**CYP19-1, Peptidyl-prolyl cis-trans isomerase CYP19-1, Arabidopsis thaliana**

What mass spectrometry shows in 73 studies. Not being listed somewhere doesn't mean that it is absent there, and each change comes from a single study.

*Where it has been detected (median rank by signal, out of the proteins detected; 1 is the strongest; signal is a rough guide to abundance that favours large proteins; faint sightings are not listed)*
- cell suspension culture | rank 91 of 4800 (1 study)
- cultured cells | rank 120 of 3500 (3 studies, 84 to 180)
- root | rank 170 of 4800 (7 studies, 81 to 440)
- whole plant | rank 160 of 4600 (5 studies, 130 to 500)
- mature pollen | rank 170 of 3700 (1 study)
- leaf epidermis (Arabidopsis thaliana with Fusarium graminearum) | rank 190 of 3600 (1 study)
- leaf | rank 180 of 2300 (16 studies, middle half 150 to 300)
- rosette | rank 180 of 2500 (5 studies, 69 to 400)
- leaf epidermis | rank 230 of 3700 (1 study)
- dry seed | rank 200 of 2800 (1 study)
- seedling | rank 320 of 3800 (20 studies, middle half 190 to 380)
- shoot | rank 350 of 4100 (6 studies, 210 to 740)
- seed | rank 240 of 1400 (3 studies, 150 to 280)
- seedling (Arabidopsis thaliana with Actinacidiphila cocklensis) | rank 340 of 2400 (1 study)
- seedling (Arabidopsis thaliana with Actinacidiphila bryophytorum) | rank 350 of 2400 (1 study)
- leaf trichomes | rank 390 of 940 (1 study)
- embryo | rank 1100 of 1900 (1 study)

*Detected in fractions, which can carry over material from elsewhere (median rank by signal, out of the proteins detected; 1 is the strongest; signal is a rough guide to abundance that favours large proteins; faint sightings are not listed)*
- cell suspension culture, soluble fraction | rank 26 of 6000 (1 study)
- hypocotyl, cytosol | rank 83 of 2900 (1 study)
- seed, monosomes | rank 300 of 6300 (1 study)
- seed, polysomes | rank 270 of 5300 (1 study)
- leaf, membranes | rank 200 of 2600 (1 study)
- leaf, apoplastic fluid | rank 140 of 1300 (1 study)
- cotyledon, soluble fraction | rank 370 of 1800 (1 study)
- root, plasma membrane | rank 1400 of 4800 (1 study)

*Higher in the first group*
- seedlings of Arabidopsis thaliana Col-0 | 150 mM NaCl for 2 days vs untreated, in Col-0 | 1.8x (n=3)
- whole Arabidopsis thaliana plants | var1-1 mutant vs wild type, under cold stress at 12 °C | 2x (n=3)
- Arabidopsis thaliana Col-0 plants | carbon starvation vs control with carbon | 1.5x (n=4)

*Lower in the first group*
- roots of Arabidopsis thaliana seedlings | G. diazotrophicus PAL5 volatiles (21 days) vs no volatiles | 1.5x (n=3)

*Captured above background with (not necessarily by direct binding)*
- transgenic Arabidopsis thaliana seedlings expressing TurboID fusions, grown 16 days on 14N or 15N medium | BIN2-YFP-TurboID vs YFP-YFP-TurboID proximity labeling | 2.3x (n=2)
- anti-HA immunoprecipitates from Arabidopsis thaliana seedlings | 3HA-FBW2 pull-down in ago1-27 mutant vs Col-0 control | 4.8x (n=4)
- streptavidin pull-downs from biotin-treated 7-day-old Arabidopsis thaliana seedlings | GBPL3-TurboID-3HA pull-down vs wild-type control pull-down | 2.3x (n=2)

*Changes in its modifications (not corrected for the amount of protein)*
- K16 ubiquitination (K-ε-GG) (Q38900): 10-day-old Arabidopsis thaliana seedlings | dexamethasone (10 µM, 6 h, VND7 induction) vs mock, in VND7-VP16-GR line | 2.1x lower (n=4)